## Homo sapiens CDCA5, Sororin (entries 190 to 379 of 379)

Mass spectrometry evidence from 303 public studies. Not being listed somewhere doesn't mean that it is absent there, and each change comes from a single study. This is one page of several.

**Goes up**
- pitavastatin plus GGPP vs pitavastatin alone, in BRAF-inhibitor resistant cells, in human K029A melanoma cells: 1.6x (n=3)
- squamous cell carcinoma vs adenocarcinoma, in early-stage non-small cell lung cancer tumours: 1.3x (n=32)
- large cell carcinoma vs adenocarcinoma, in early-stage non-small cell lung cancer tumours: 1.6x (n=22)
- large cell neuroendocrine carcinoma vs adenocarcinoma, in early-stage non-small cell lung cancer tumours: 2.4x (n=10)
- actinomycin D (18 h) vs untreated, in human MDA-MB-231 breast cancer cells: 1.6x (n=5)
- CX-5461 (18 h) vs untreated, in human MDA-MB-231 breast cancer cells: 2.2x (n=5)
- TR-57 (150 nM, 48 h) vs DMSO vehicle, in human MDA-MB-231 triple-negative breast cancer cells: 9.9x (n=11)
- talazoparib (50 nM, 48 h) vs DMSO, in human MEL202 uveal melanoma cells with SF3B1 R625G mutation: 1.6x (n=3)
- radioresistant OE33R vs parental radiosensitive OE33P, in human OE33 oesophageal adenocarcinoma cells: 1.5x (n=4)
- 500 nM brequinar (24 h) vs DMSO, in human PaTu-8902 pancreatic cancer cells: 1.5x (n=3)
- 5 uM brequinar (24 h) vs DMSO, in human PaTu-8902 pancreatic cancer cells: 1.6x (n=3)
- 500 nM brequinar (7 days) vs DMSO, in human PaTu-8902 pancreatic cancer cells: 1.7x (n=3)
- 5 uM brequinar (7 days) vs DMSO, in human PaTu-8902 pancreatic cancer cells: 1.4x (n=3)
- 5 uM brequinar (24 h) vs DMSO, in human PaTu-8988T pancreatic cancer cells: 2x (n=3)
- PC3 prostate cancer cells vs benign RWPE-1 cells, both in MEM, in human PC3 prostate cancer cells vs human RWPE-1 benign prostate epithelial cells: 2.5x (n=3)
- retinoic acid in 3% FBS for 6 days vs undifferentiated, in human SH-SY5Y neuroblastoma cells: 1.8x (n=3)
- VZV infection (30 h) vs uninfected, in human SK-N-BE2 neuroblastoma cells: 1.9x (n=4)
- oxaliplatin vs untreated, both with OGT knockdown, in human SW620 colorectal cancer cells: 4x (n=3)
- chemotherapy vs DMSO, in human SW620 colorectal adenocarcinoma cells expressing HLA-A*03:01: 1.9x (n=3)
- DON vs untreated, in human U1 promonocytic cells latently infected with HIV-1: 1.3x (n=3)
- temozolomide for 3 days vs untreated, in human U251 glioblastoma cells under continuous temozolomide treatment: 2.7x (n=5)
- temozolomide for 6 days vs untreated, in human U251 glioblastoma cells under continuous temozolomide treatment: 2.7x (n=5)
- DON vs untreated, in human U937 promonocytic cells: 1.7x (n=3)
- DON plus prostratin vs untreated, in human U937 promonocytic cells: 1.6x (n=3)

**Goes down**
- 6 Gy irradiation (48 h) vs untreated, in PBRM1 knockout cells, in human 1BR3-hTERT immortalized fibroblasts: 5.9x (n=2)
- PeS-9 (4 µM, 48 h) vs DMSO vehicle, in human 22Rv1 prostate cancer cells: 2.2x (n=3)
- gemcitabine plus JNK-IN-8 vs gemcitabine alone, in human A375 melanoma cells: 2.4x (n=3)
- vemurafenib (24 h) vs untreated, in human A375 melanoma cells: 5.3x (n=3)
- riboflavin-deficient vs 1 µM riboflavin medium, 144 h, in human A375 melanoma cells: 1.8x (n=5)
- gefitinib (48 h) vs untreated, both with control siRNA, in human A431 epidermoid carcinoma cells: 1.4x (n=3)
- dexamethasone (1 µM, 48 h) vs untreated, in human A549 lung adenocarcinoma cells: quantified only in untreated (n=4)
- doxycycline-induced EWSR1-ERG knockdown vs untreated, in human CHLA-25 Ewing sarcoma cells with doxycycline-inducible EWSR1-ERG shRNA: 1.7x (n=3)
- cortical organoids (IDMA medium) vs undifferentiated iPSCs, in 10-week cortical organoids differentiated from human induced pluripotent stem cells vs human induced pluripotent stem cells (UCLiOO017-A-1 line): quantified only in iPSC (n=3)
- 14 days of differentiation (PBS) vs undifferentiated, in human neural stem cells differentiated in culture for 14 days vs human neural stem cells in culture: 1.6x (n=3)
- embryoid body differentiation vs undifferentiated stem cells, in embryoid bodies differentiated from human H9 embryonic stem cells vs human H9 embryonic stem cells: 1.5x (n=3)
- embryoid body differentiation vs undifferentiated stem cells, in embryoid bodies differentiated from human HS980 embryonic stem cells vs human HS980 embryonic stem cells: 1.4x (n=3)
- orthochromatic stage vs polychromatophilic stage, in FACS-sorted erythroid cells from in vitro differentiation of human CD34+ hematopoietic stem and progenitor cells: 2.8x (n=4)
- doxycycline-induced EWSR1-FLI1 knockdown vs untreated, in human EW-1 Ewing sarcoma cells with doxycycline-inducible EWSR1-FLI1 shRNA: 1.7x (n=3)
- 5 µM FRB44 vs untreated, in patient-derived GNS166 glioma stem cells cultured as adherent neural stem cell cultures: 3.8x (n=4)
- 5 µM FRB56 vs untreated, in patient-derived GNS166 glioma stem cells cultured as adherent neural stem cell cultures: 3.1x (n=4)
- gefitinib-resistant HCC827/GR vs parental HCC827, in human HCC827 lung adenocarcinoma cells: quantified only in HCC827 parental (n=3)
- CD44 siRNA knockdown vs control, in human Hs578T breast cancer cells: 3.8x (n=3)
- PHD2 and GSTP1 double knockout vs control, in human HT29 colorectal cancer cells: 2.2x (n=3)
- replicative senescent vs proliferative, in NP-40-insoluble fraction of human IMR90 lung fibroblasts: quantified only in Proliferative (n=4)
- replicative senescent vs proliferative, both ATP-supplemented, in NP-40-insoluble fraction of human IMR90 lung fibroblasts: quantified only in Proliferative ATP (n=4)
- replicative senescent vs proliferative, in NP-40-soluble fraction of human IMR90 lung fibroblasts: 2.5x (n=4)
- Inflachromene (5 days) vs untreated, in proliferative early-passage human IMR90 lung fibroblasts: quantified only in untreated (n=3)
- serum starvation (0.01% FBS, 1 day) vs complete medium, in proliferative early-passage human IMR90 lung fibroblasts: quantified only in untreated (n=3)
- replicative senescence vs proliferative cells, in human IMR90 lung fibroblasts: 2.1x (n=4)
- replicative senescence vs proliferative, in human IMR90 lung fibroblasts: 1.8x (n=4)
- replicative senescence vs proliferative, both treated with 8 uM Bortezomib for 4 h, in human IMR90 lung fibroblasts: 1.7x (n=4)
- Ngn2-induced neurons (18 days) vs hiPSCs, in human hiPSC-derived Ngn2-induced neurons vs human hiPSCs: 19x (n=2)
- day 1 vs day 0 of neuronal differentiation, in H9 human embryonic stem cells differentiating into induced neurons by NGN2 induction: 1.8x (n=2)
- day 2 vs day 0 of neuronal differentiation, in H9 human embryonic stem cells differentiating into induced neurons by NGN2 induction: 3.7x (n=2)
- day 4 vs day 0 of neuronal differentiation, in H9 human embryonic stem cells differentiating into induced neurons by NGN2 induction: 5.5x (n=2)
- day 6 vs day 0 of neuronal differentiation, in H9 human embryonic stem cells differentiating into induced neurons by NGN2 induction: 5.1x (n=2); this study has 3 more such comparisons
- day 14 of neuronal induction vs undifferentiated iPSCs, in human iPSC-derived cells carrying doxycycline-inducible NGN2, cultured feeder-free: 5.7x (n=3)
- iPSC-derived endothelial cells (day 21) vs undifferentiated iPSCs, in human iPSC-derived endothelial cells vs human induced pluripotent stem cells: quantified only in iPSC (n=3)
- day 17 of differentiation vs day 0, in human induced pluripotent stem cells differentiated into keratinocytes in culture: 6.1x (n=5)
- day 3 of neuronal differentiation vs undifferentiated iPSCs, in human KOLF2.1J iPSCs differentiated into neurons in culture: 2.2x (n=5)
- day 7 of neuronal differentiation vs undifferentiated iPSCs, in human KOLF2.1J iPSCs differentiated into neurons in culture: quantified only in day 0 (n=5)
- day 10 of neuronal differentiation vs undifferentiated iPSCs, in human KOLF2.1J iPSCs differentiated into neurons in culture: quantified only in day 0 (n=5)
- day 14 of neuronal differentiation vs undifferentiated iPSCs, in human KOLF2.1J iPSCs differentiated into neurons in culture: quantified only in day 0 (n=5); this study has 2 more such comparisons
- day 3 vs day 0 of doxycycline-induced NGN3 differentiation, in human NGN3-inducible iPSC-derived neurons (NGN3m line) differentiated in culture: 2x (n=3)
- day 5 vs day 0 of doxycycline-induced NGN3 differentiation, in human NGN3-inducible iPSC-derived neurons (NGN3m line) differentiated in culture: quantified only in Day 0 (n=3)
- day 5 vs day 3 of doxycycline-induced NGN3 differentiation, in human NGN3-inducible iPSC-derived neurons (NGN3m line) differentiated in culture: quantified only in Day 3 (n=3)
- day 7 of differentiation vs day 0 iPSCs, in human Ff-I01 iPSCs differentiated into hepatocyte-like cells in 2D culture: 1.6x (n=3)
- day 11 of differentiation vs day 0 iPSCs, in human Ff-I01 iPSCs differentiated into hepatocyte-like cells in 2D culture: 3.1x (n=3)
- day 13 of differentiation vs day 0 iPSCs, in human Ff-I01 iPSCs differentiated into hepatocyte-like cells in 2D culture: 10x (n=3)
- day 17 of differentiation vs day 0 iPSCs, in human Ff-I01 iPSCs differentiated into hepatocyte-like cells in 2D culture: 9.4x (n=2)
- day 21 of differentiation vs day 0 iPSCs, in human Ff-I01 iPSCs differentiated into hepatocyte-like cells in 2D culture: 19x (n=3)
- pitavastatin (24 h) vs DMSO, in BRAF-inhibitor resistant cells, in human K029A melanoma cells: 1.8x (n=3)
- PMA vs untreated, in SNORD98-inactivated cells, in human K562 cells with SNORD98 gene inactivated: quantified only in SNORD98 KO untreated (n=4)
- imatinib-resistant ImR vs parental K562, both drug-free, in human K562 chronic myeloid leukemia cells and their imatinib-resistant derivative ImR: 1.4x (n=4)
- imatinib vs untreated in K562, in human K562 chronic myeloid leukemia cells and their imatinib-resistant derivative ImR: 2x (n=4)
- 10 nM R1881 vs ethanol vehicle, in human LNCaP cells grown in charcoal-stripped serum medium: quantified only in vehicle (n=3)
- compound T (48 h) vs DMSO, in human LNCaP cells: 2.3x (n=3)
- STARD7 shRNA knockdown vs control shRNA, in human MCF7 breast cancer cells: 5.3x (n=3)
- palbociclib (7 days) vs DMSO, in serum-containing medium, in human MDA-MB-231 breast cancer cells: 3.2x (n=2)
- palbociclib (7 days) vs DMSO, serum-free medium for the last 24 h, in human MDA-MB-231 breast cancer cells: 3x (n=3)
- doxycycline-induced EWSR1-FLI1 knockdown vs untreated, in human MHH-ES-1 Ewing sarcoma cells with doxycycline-inducible EWSR1-FLI1 shRNA: 7.1x (n=3)
- JPH203 plus MK-2206 vs JPH203 alone, in human MIA PaCa-2 pancreatic cancer cells: 1.6x (n=3)
- palbociclib (24 h) vs DMSO, in human MM.1S multiple myeloma cells: 2.7x (n=2)
- YKL-06-102 (24 h) vs DMSO, in human MM.1S multiple myeloma cells: 2.2x (n=2)
- PROTAC 5a1 plus PROTAC 43 (100 nM each, 5 h) vs DMSO, in human MV4-11 leukemia cells: 1.6x (n=4)
- ALKAL2 with lorlatinib vs ALKAL2 alone, 24 h, in human NB1 neuroblastoma cells: 1.8x (n=2)
- IFN-γ (48 h) vs no IFN-γ, both with PTP4A1 siRNA, in human NCI-H1944 lung adenocarcinoma cells: 1.4x (n=3)
- doxycycline-induced CDS2 knockout vs DMSO vehicle, in human OMM2.5 uveal melanoma cells expressing Cas9 with a doxycycline-inducible CDS2 sgRNA: 3.1x (n=3)
- RMC-7977 (24 h) vs DMSO, in human PANC-1 pancreatic cancer cells: 2.3x (n=3)
- RMC-7977 (168 h) vs DMSO, in human PANC-1 pancreatic cancer cells: 2.5x (n=3)
- compound T (48 h) vs DMSO, in human PC3 cells: 3x (n=3)
- β-boswellic acid (50 µM, 48 h) vs untreated, in human PC-3 prostate cancer cells: 5.9x (n=3)
- ZNF217 knockout vs wild type, in human RC-K8 lymphoma cell clones: 1.4x (n=4)
- FT671 vs DMSO, undifferentiated, in human SH-SY5Y neuroblastoma cells: 2.5x (n=3)
- differentiation for 10 days vs undifferentiated, wild type, in human SH-SY5Y neuroblastoma cells: quantified only in WT undifferentiated (n=3)
- hypoxia vs normoxia, both at pH 6.4, in human SW1222 colorectal cancer cells: 2.8x (n=3)
- acidic pH 6.4 vs pH 7.4, both in hypoxia, in human SW1222 colorectal cancer cells: 2x (n=3)
- SW620 vs SW480 cells, in human SW620 colorectal adenocarcinoma cells vs human SW480 colorectal adenocarcinoma cells: 1.3x (n=3)
- Pladienolide B (1.5 nM, 48 h) vs untreated, in human SW620 colorectal adenocarcinoma cells: 1.3x (n=3)
- prostratin vs untreated, in human U1 promonocytic cells latently infected with HIV-1: 1.4x (n=3)
- Nutlin-3a (24 h) vs DMSO, in parental cells, in human U2OS osteosarcoma cells: 4.9x (n=10)
- Nutlin-3a (24 h) vs DMSO, in RFX7 knock-out cells, in human U2OS osteosarcoma cells: 6.1x (n=10)
- TBXT-inhibiting DARPin D4 vs control DARPin E3_5, both with non-targeting sgRNA, in human UM-Chor1 chordoma cells expressing Cas9: 3.6x (n=3)
- TBXT-inhibiting DARPin D4 vs control DARPin E3_5, both with IGFBP3 knockout, in human UM-Chor1 chordoma cells expressing Cas9: 4.4x (n=3)
- 100 mM ethanol for 48 h vs untreated, in human VL-17A cells (HepG2 derivative overexpressing alcohol dehydrogenase and CYP2E1): 2.2x (n=5)

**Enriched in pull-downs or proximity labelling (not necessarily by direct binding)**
- BirA*-ARGLU1 pull-down vs BirA* alone, both vehicle-treated, in BioID streptavidin pull-downs of BirA*-ARGLU1 from human Flp-In T-REx 293 cells vs streptavidin pull-downs of BirA* control from human Flp-In T-REx 293 cells: quantified only in ARGLU1 vehicle (n=2)
- anti-FLAG (FLAG-TCF7L1) pull-down vs IgG control, in chromatin immunoprecipitates from doxycycline-induced human H9-TCF7L1 embryonic stem cells: quantified only in FLAG-TCF7L1 (n=3)
- EHMT2-BirA*Flag pull-down vs BirA*Flag alone, in streptavidin pull-downs from human HEK293 cells: 9.6x (n=3)
- MAFG miniTurbo pull-down (DMSO) vs NLS-miniTurbo control, in streptavidin pull-downs of biotinylated proteins from human HEK293T cells expressing miniTurbo fusions: 23x (n=2)
- ALMS1-sfGFP pull-down vs untagged control pull-down, in anti-GFP pull-downs from human HEK293T cells: 4.6x (n=7)
- C/EBPα p42-BirA vs BirA alone, in neutravidin pull-downs of biotinylated proteins from human NB4 cells expressing BirA ligase: 2.9x (n=8)
- TurboID-Δ133p53α pull-down vs TurboID alone, in streptavidin pull-downs from human U2OS Flp-In T-REx cells expressing TurboID fusions, induced with tetracycline for 24 h: 3.5x (n=3)
- TurboID-Δ133p53β pull-down vs TurboID alone, in streptavidin pull-downs from human U2OS Flp-In T-REx cells expressing TurboID fusions, induced with tetracycline for 24 h: 2.7x (n=3)
- TurboID-Δ40p53α pull-down vs TurboID alone, in streptavidin pull-downs from human U2OS Flp-In T-REx cells expressing TurboID fusions, induced with tetracycline for 24 h: 5.4x (n=3)
- H3K9me3-targeted ProtA-Turbo vs IgG-targeted control, in streptavidin pull-downs after antibody-targeted ProtA-Turbo biotinylation in human U937 cells: quantified only in H3K9me3 targeted (n=3)

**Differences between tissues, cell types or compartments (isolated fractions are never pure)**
- nucleus vs cytoplasm in mock-infected cells, in Homo sapiens cultured cells: 16x higher (n=4)
- immortalized HCMEC/D3 cells vs primary HBMVEC, in Homo sapiens: 4.1x higher (n=3)
- nuclear fraction vs cytoplasmic fraction, in Homo sapiens HEK293F cells: quantified only in nucleus input (n=4)
- HepG2 cells vs PH5CH hepatocytes, in Homo sapiens: 4.8x lower (n=3)
- HLE cells vs PH5CH hepatocytes, in Homo sapiens: 1.8x lower (n=3)
- HUVECs vs iPSCs, in Homo sapiens: quantified only in iPSC (n=3)
- 100,000 g pellet vs 10,000 g pellet, in extracellular vesicles from conditioned medium of human Jurkat cells: quantified only in 10K pellet (n=3)
- nucleus vs whole cell input, in human neural stem cells: 5.1x higher (n=4)
- nucleus vs cytosol, in human neural stem cells: 19x higher (n=4)
- hSYN1::dTomato+ neurons vs SOX2::EGFP+ progenitors at day 60, in Homo sapiens: 2.8x lower (n=3)
- hSYN1::dTomato+ neurons vs SOX2::EGFP+ progenitors at day 90, in Homo sapiens: 2.8x lower (n=3)
- hSYN1::dTomato+ neurons vs SOX2::EGFP+ progenitors at day 120, in Homo sapiens: 2.6x lower (n=3)

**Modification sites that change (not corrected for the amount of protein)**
- S107 phosphorylation (Q96FF9): 30 min anti-IgM stimulation vs unstimulated, both with DMSO solvent, in human BL-2 Burkitt lymphoma cells: 1.6x higher (n=2)
- S107 phosphorylation (Q96FF9): 10% serum (10 min) vs untreated, in human DLD-1 cells: 2.3x higher (n=4)
- S107 phosphorylation (Q96FF9): orthochromatic stage vs polychromatophilic stage, in FACS-sorted erythroid cells from in vitro differentiation of human CD34+ hematopoietic stem and progenitor cells: 7.2x lower (n=4)
- S107 phosphorylation (Q96FF9): cisplatin for 24 h vs untreated, V5 control cells, in human OVCAR5 ovarian cancer cells: 1.8x higher (n=4)
- S107 phosphorylation (Q96FF9): cisplatin for 24 h vs untreated, V5-CT45 cells, in human OVCAR5 ovarian cancer cells: 2.8x higher (n=4)
- S107 and/or T111 phosphorylation (Q96FF9): 10 µM ALGERNON (72 h) vs untreated, in human U251 glioblastoma cells: 2.8x higher (n=4)
- S154 phosphorylation (Q96FF9): 10% serum (10 min) vs untreated, in human BT-474 cells: 23x higher (n=4)
- S209 phosphorylation (Q96FF9): vvDD-IL2 vaccinia virus infection vs mock, in human PANC-1 pancreatic carcinoma cells: 1.4x lower (n=4)
- S209 phosphorylation (Q96FF9): SCF (8 min) vs untreated, in human skin-derived mast cells cultured from skin: 1.8x higher (n=3)
- S209 phosphorylation (Q96FF9): SCF (30 min) vs untreated, in human skin-derived mast cells cultured from skin: 2.8x higher (n=3)
- S209 phosphorylation (Q96FF9): SCF (8 min) vs untreated, in human skin-derived mast cells cultured from foreskin tissue: 1.8x higher (n=3)
- S209 phosphorylation (Q96FF9): SCF (30 min) vs untreated, in human skin-derived mast cells cultured from foreskin tissue: 2.8x higher (n=3)
- S209 phosphorylation (Q96FF9): MRTX1257 (72 h) vs DMSO, in human SW837 colorectal cancer cells: 1.3x lower (n=4)
- S21 phosphorylation (Q96FF9): 30 min anti-IgM stimulation vs unstimulated, both with DMSO solvent, in human BL-2 Burkitt lymphoma cells: 1.4x lower (n=2)
- S21 phosphorylation (Q96FF9): calcium ionophore-derived EVs (30 min) vs PBS, in human HMEC-1 microvascular endothelial cells: 1.5x lower (n=3)
- S21 phosphorylation (Q96FF9): overnight delay vs direct processing, both snap-frozen, in mononuclear cells from acute myeloid leukemia patient blood, snap-frozen: 3.4x lower (n=2)
- S21 phosphorylation (Q96FF9): okadaic acid vs untreated, in human retinal pigment epithelial cells: 1.3x lower (n=3)
- S21 phosphorylation (Q96FF9): DYRK1A(WT)-SFB overexpression vs parental, in human RPE-1 retinal pigment epithelial cells: 3.6x lower (n=4)
- S21 phosphorylation (Q96FF9): kinase-dead DYRK1A(K188R)-SFB vs wild-type DYRK1A-SFB overexpression, in human RPE-1 retinal pigment epithelial cells: 3.9x higher (n=4)
- S33 phosphorylation (Q96FF9): vvDD-IL2 vaccinia virus infection vs mock, in human PANC-1 pancreatic carcinoma cells: 1.4x lower (n=4)
- S33 phosphorylation (Q96FF9): USP7 inhibitor (2 h) vs untreated, in human retinal pigment epithelial cells: 1.3x higher (n=3)
- S33 phosphorylation (Q96FF9): USP7 inhibitor (4 h) vs untreated, in human retinal pigment epithelial cells: 1.4x higher (n=2)
- S33 phosphorylation (Q96FF9): okadaic acid vs untreated, in human retinal pigment epithelial cells: 3.3x higher (n=3)
- S75 phosphorylation (Q96FF9): hypoxia and glucose deprivation vs normoxia and glucose-replete, in human 5637 bladder cancer cells: 2.3x lower (n=3)
- S75 phosphorylation (Q96FF9): 10% serum (10 min) vs untreated, in human BT-474 cells: 1.5x higher (n=4)
- S75 phosphorylation (Q96FF9): 10% serum (10 min) vs untreated, in human cardiac myocytes (HCM) in culture: 2.3x higher (n=4)
- S75 phosphorylation (Q96FF9): bFGF (50 ng/ml, 5 min) vs PBS, both with Prostetin pretreatment, in human D425 medulloblastoma cells: 1.4x higher (n=3)
- S75 phosphorylation (Q96FF9): 10% serum (10 min) vs untreated, in human DLD-1 cells: 2.5x higher (n=4)
- S75 phosphorylation (Q96FF9): 10% serum (10 min) vs untreated, in human HaCaT cells: 1.9x higher (n=4)
- S75 phosphorylation (Q96FF9): activation for 15 min vs unstimulated, in human Jurkat T cells: 2.2x higher (n=3)
- S75 phosphorylation (Q96FF9): activation for 6 h vs unstimulated, in human Jurkat T cells: 2.1x higher (n=3)
- S75 phosphorylation (Q96FF9): FGF4 (1 h) vs untreated, in human MCF-7 breast cancer cells: 3.9x higher (n=3)
- S75 phosphorylation (Q96FF9): 10% serum (10 min) vs untreated, in human ML-1 cells: 3.4x higher (n=4)
- S75 phosphorylation (Q96FF9): cisplatin for 24 h vs untreated, V5-CT45 cells, in human OVCAR5 ovarian cancer cells: 1.6x higher (n=4)
- S75 phosphorylation (Q96FF9): DYRK1B-SFB overexpression (doxycycline, 36 h) vs DYRK1B control line, in human RPE1 epithelial cells: 1.8x lower (n=2)
- S75 phosphorylation (Q96FF9): DYRK1A(WT)-SFB overexpression vs parental, in human RPE-1 retinal pigment epithelial cells: 3.3x lower (n=4)
- S75 phosphorylation (Q96FF9): kinase-dead DYRK1A(K188R)-SFB vs wild-type DYRK1A-SFB overexpression, in human RPE-1 retinal pigment epithelial cells: 3.4x higher (n=4)
- S75 phosphorylation (Q96FF9): 1Ins analog (10 nM, 15 min) vs unstimulated, in human SH-SY5Y neuroblastoma cells, serum-starved for 4 h: 1.7x higher (n=6)
- S75 phosphorylation (Q96FF9): 4 days vs 0 min of differentiation, in human pluripotent stem cells differentiating into cerebral organoids: 1.4x lower (n=4)
- S75 phosphorylation (Q96FF9): 8 days vs 0 min of differentiation, in human pluripotent stem cells differentiating into cerebral organoids: 1.5x lower (n=4)
- S75 phosphorylation (Q96FF9): LB-100 (4 µM, 12 h) vs untreated, in human SW-480 colorectal adenocarcinoma cells: 1.8x higher (n=4)
- S75 phosphorylation (Q96FF9): 10 µM ALGERNON (72 h) vs untreated, in human U251 glioblastoma cells: 2.2x higher (n=4)
- S75 and/or S79 phosphorylation (Q96FF9): CT45 siRNA vs control siRNA, carboplatin, in human 59M ovarian cancer cells: 1.6x higher (n=4)
- S79 phosphorylation (Q96FF9): 30 min anti-IgM stimulation vs unstimulated, both with DMSO solvent, in human BL-2 Burkitt lymphoma cells: 1.3x higher (n=2)
- S79 phosphorylation (Q96FF9): 10% serum (10 min) vs untreated, in human DLD-1 cells: 1.9x higher (n=4)
- S79 phosphorylation (Q96FF9): orthochromatic stage vs polychromatophilic stage, in FACS-sorted erythroid cells from in vitro differentiation of human CD34+ hematopoietic stem and progenitor cells: 4x lower (n=4)
- S83 phosphorylation (Q96FF9): 10% serum (10 min) vs untreated, in human DLD-1 cells: 2.1x higher (n=4)
- S83 phosphorylation (Q96FF9): 10% serum (10 min) vs untreated, in human ML-1 cells: 2.1x higher (n=4)
- T111 phosphorylation (Q96FF9): 10% serum (10 min) vs untreated, in human BT-474 cells: 2.9x higher (n=4)
- T111 phosphorylation (Q96FF9): 10% serum (10 min) vs untreated, in human cardiac myocytes (HCM) in culture: 4.8x higher (n=4)
- T111 phosphorylation (Q96FF9): 10% serum (10 min) vs untreated, in human DLD-1 cells: 8.8x higher (n=4)
- T111 phosphorylation (Q96FF9): orthochromatic stage vs polychromatophilic stage, in FACS-sorted erythroid cells from in vitro differentiation of human CD34+ hematopoietic stem and progenitor cells: 6x lower (n=4)
- T111 phosphorylation (Q96FF9): 10% serum (10 min) vs untreated, in human HaCaT cells: 170x higher (n=4)
- T111 phosphorylation (Q96FF9): 10% serum (10 min) vs untreated, in human ML-1 cells: 29x higher (n=4)
- T111 phosphorylation (Q96FF9): cisplatin for 24 h vs untreated, V5 control cells, in human OVCAR5 ovarian cancer cells: 4.4x higher (n=4)
- T111 phosphorylation (Q96FF9): cisplatin for 24 h vs untreated, V5-CT45 cells, in human OVCAR5 ovarian cancer cells: 4.6x higher (n=4)
- T159 phosphorylation (Q96FF9): 30 min anti-IgM stimulation vs unstimulated, both with DMSO solvent, in human BL-2 Burkitt lymphoma cells: 2.6x lower (n=2)
- T159 phosphorylation (Q96FF9): vvDD-IL2 vaccinia virus infection vs mock, in human PANC-1 pancreatic carcinoma cells: 1.6x lower (n=4)
- T159 phosphorylation (Q96FF9): 8 days vs 0 min of differentiation, in human pluripotent stem cells differentiating into cerebral organoids: 1.3x lower (n=4)
- T159 phosphorylation (Q96FF9): LB-100 (4 µM, 12 h) vs untreated, in human SW-480 colorectal adenocarcinoma cells: 5.6x higher (n=4)
- T48 phosphorylation (Q96FF9): 4 days vs 0 min of differentiation, in human pluripotent stem cells differentiating into cerebral organoids: 1.4x lower (n=4)
- T48 phosphorylation (Q96FF9): 8 days vs 0 min of differentiation, in human pluripotent stem cells differentiating into cerebral organoids: 1.4x lower (n=4)
- T6 phosphorylation (Q96FF9): 30 min anti-IgM stimulation vs unstimulated, both with DMSO solvent, in human BL-2 Burkitt lymphoma cells: 2.8x lower (n=2)